== RNF6 – E3 ubiquitin-protein ligase RNF6 in Homo sapiens ==

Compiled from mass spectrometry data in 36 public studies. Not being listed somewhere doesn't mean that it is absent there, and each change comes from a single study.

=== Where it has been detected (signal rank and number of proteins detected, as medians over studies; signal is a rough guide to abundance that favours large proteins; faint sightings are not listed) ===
OV231 cells | no. 1300 of 7200 (1 study)
OV81.2 cells | no. 1300 of 7200 (1 study)
PEO1 cells | no. 1200 of 6300 (1 study)
OVCAR-3 cells | no. 1400 of 7300 (1 study)
RKO cells | no. 3400 of 7100 (4 studies, 2800 to 4000)
THP-1 cells | no. 3400 of 6000 (1 study)
A1847 cells | no. 3000 of 4400 (1 study)
22Rv1 cells | no. 3700 of 6100 (2 studies, 3500 to 4000)
Jurkat cells | no. 4400 of 8100 (2 studies, 4000 to 4900)
CD4+ T cells | no. 4400 of 7700 (1 study)
prostate cancer cells | no. 5300 of 9600 (1 study)
HCT116 cells | no. 7500 of 11000 (1 study)

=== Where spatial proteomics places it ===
nucleus, including nucleolus | NCI-H322 cells, U251 cells
nucleus, including speckles | HCC827 cells

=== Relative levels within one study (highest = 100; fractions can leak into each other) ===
upper aerodigestive tract cancer cell lines 100, prostate cancer cell lines 72, endometrium cancer cell lines 66, pancreas cancer cell lines 59, down to thyroid cancer cells 26
Jurkat cells 100, MOLT-3 cells 51, A3 cells 50, MOLT-16 cells 48, down to MHH-CALL-4 cells 31

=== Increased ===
BRG1 knockout after 8 months vs early time point — human HCT116 colorectal cancer cells — 1.6x (n=2)
MG132 vs DMSO in complete medium — human HEK293T cells — 2.1x (n=4)
MG132 vs DMSO in cysteine-free medium — human HEK293T cells — 1.8x (n=4)
MG132 (from 2 h after infection) vs no MG132, in vaccinia virus infection at 12 h — human HFFF-TERT fibroblasts — 4.1x (n=3)
narciclasine (24 h) vs DMSO — human HMC3 microglial cells — 1.9x (n=3)
8 uM Bortezomib (4 h) vs untreated, proliferative cells — human IMR90 lung fibroblasts — 2.1x (n=4)
8 uM Bortezomib (4 h) vs untreated, senescent cells — human IMR90 lung fibroblasts — 1.8x (n=4)
day 60 vs day 5 of maturation, wild type — human iPSC-derived cardiomyocytes — 27x (n=3)
3 nM carfilzomib (16 h) vs DMSO — human OPM2 multiple myeloma cells — 1.4x (n=3)

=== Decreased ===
Sendai virus (6 h) vs uninfected — human fibroblast cells — 1.4x (n=2)
hypoxia (1% O2, 1 week) vs normoxia (21% O2) — human HEK293 wild-type cells — 1.9x (n=3)
PHD2 and GSTP1 double knockout vs control — human HT29 colorectal cancer cells — quantified only in Control (n=3)
IFN-γ (48 h) vs no IFN-γ, both with negative control siRNA — human NCI-H1944 lung adenocarcinoma cells — 1.3x (n=3)
IFN-γ (24 h) vs no IFN-γ, both with PTP4A1 siRNA — human NCI-H1944 lung adenocarcinoma cells — 1.4x (n=3)
PRLX-93936 (500 nM, 10 h) vs DMSO — human PANC-1 pancreatic cancer cells — 2x (n=3)
RMC-7977 (168 h) vs DMSO — human PANC-1 pancreatic cancer cells — 2.7x (n=3)

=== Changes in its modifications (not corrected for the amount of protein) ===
S191 phosphorylation (Q9Y252): vvDD-IL2 vaccinia virus infection vs mock — human PANC-1 pancreatic carcinoma cells — 1.4x lower (n=4)
S191 phosphorylation (Q9Y252): okadaic acid vs untreated — human retinal pigment epithelial cells — 1.4x lower (n=3)
S191 phosphorylation (Q9Y252): DYRK1A(WT)-SFB overexpression vs parental — human RPE-1 retinal pigment epithelial cells — 1.4x higher (n=4)
S191 phosphorylation (Q9Y252): kinase-dead DYRK1A(K188R)-SFB vs wild-type DYRK1A-SFB overexpression — human RPE-1 retinal pigment epithelial cells — 1.4x lower (n=4)
S191 phosphorylation (Q9Y252): LB-100 (4 µM, 12 h) vs untreated — human SW-480 colorectal adenocarcinoma cells — 2x lower (n=4)
S219 phosphorylation (Q9Y252): 10% serum (10 min) vs untreated — human DLD-1 cells — 15x higher (n=4)
S311 phosphorylation (Q9Y252): okadaic acid vs untreated — human retinal pigment epithelial cells — 1.7x lower (n=3)
S313 phosphorylation (Q9Y252): activation for 6 h vs unstimulated — human Jurkat T cells — 1.7x higher (n=3)
S313 phosphorylation (Q9Y252): activation for 18 h vs unstimulated — human Jurkat T cells — 1.9x higher (n=3)
S313 phosphorylation (Q9Y252): vvDD-IL2 vaccinia virus infection vs mock — human PANC-1 pancreatic carcinoma cells — 1.3x lower (n=4)